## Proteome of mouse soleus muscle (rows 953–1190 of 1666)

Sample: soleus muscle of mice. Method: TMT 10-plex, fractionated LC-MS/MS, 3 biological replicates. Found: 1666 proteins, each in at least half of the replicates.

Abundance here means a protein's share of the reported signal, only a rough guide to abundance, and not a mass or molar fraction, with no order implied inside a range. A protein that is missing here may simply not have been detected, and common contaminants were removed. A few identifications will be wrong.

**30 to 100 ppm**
Acadsb
Acta2
Acyp1
Ado
Alad
Aldh7a1
Ank1
Ano10
Aoc3
Ap1b1
Apoh
Arpc2
Arpc3
Atox1
Atp2b1
B2m
Bcap29
Bckdha
Bpgm
Bphl
Cand1
Capg
Cars1
Cd34
Cdnf
Cdv3
Cfb
Chmp4b
Ckap4
Clpp
Clta
Clu
Cnp
Col15a1
Copg1
Cops2
Cops3
Cops5
Coq3
Coro1c
Cul3
Ddost
Ddx19a
Denr
Dnajb11
Dnm2
Dynll2
Ecpas
Edf1
Eif3b
Eif6
Ensa
Erh
Eri3
Fam210a
Farsa
Fasn
Fbl
Fbln5
Fbp2
Fkbp4
Fxn
Gcsh
Gdi1
Glul
Gpc1
Grb2
Grhpr
H1-1
H3-5
Hmgcl
Hmgn3
Hmox2
Hnrnpul2
Hp1bp3
Hsd17b8
Hspb3
Itga7
Itpa
Kars1
Kgd4
Khdrbs1
Khsrp
Klc1
Klhl31
Kpna1
Lancl1
Lars1
Lasp1
Lbr
Lgals3
Lin7a
Lman1
Lmnb2
Lrp1
Macroh2a1
Maip1
Maob
Mapk14
Mapkapk2
Mapre2
Marcks
Me3
Mecr
Mfap5
Mif
Mlec
Mlycd
Mmut
Mospd1
Mpc2
Mrpl12
Mtx1
Myh14
Myl9
Myoz3
Nans
Napa
Naxe
Nedd4
Nes
Nfs1
Niban1
Nol3
Nomo1
Nploc4
Oat
Ociad1
Osbp
Pabpc1
Pafah1b1
Parva
Parvb
Pcbp2
Pcyox1
Pdcd5
Pdlim7
Pea15
Pgam1
Pin1
Plin3
Pls3
Pmm2
Pmpca
Ppid
Ppm1b
Ppp1ca
Ppp2r5a
Ppp3ca
Ppp3r1
Ppp5c
Prmt1
Prpf19
Prps1
Prune1
Psmd4
Psmd7
Psmd8
Psmd9
Ptbp1
Ptms
Ptpn11
Purb
Pxn
Pygb
Qars1
Rab1b
Rab21
Rab5a
Rap1b
Rbbp7
Rbm3
Rpl14
Rpl21
Rpl23
Rpl27a
Rpl31
Rpl32
Rpl34
Rpl35
Rpl9
Rps23
Rps26
Rps27a
Rps28
Rtn4ip1
S100a10
S100a13
Sacm1l
Sar1a
Sar1b
Sarnp
Sccpdh
Septin2
Septin7
Serpinb1a
Sgcg
Sh3bgrl
Shmt2
Smtnl2
Snd1
Snx3
Sorbs2
Sra1
Sri
Ssbp1
Stbd1
Sub1
Sugt1
Svil
Sypl1
Thbs1
Timm44
Timm50
Tmed2
Tmem11
Tmem65
Tmod1
Tnc
Tnnt1
Tpd52l2
Tsnax
Tubb5
Ubap2l
Ube2d1
Ube2i
Ube2v1
Ubl5
Uchl3
Ufc1
Uso1
Usp14
Usp15
Vat1
Vwa8
Wars1
Xdh
Zmpste24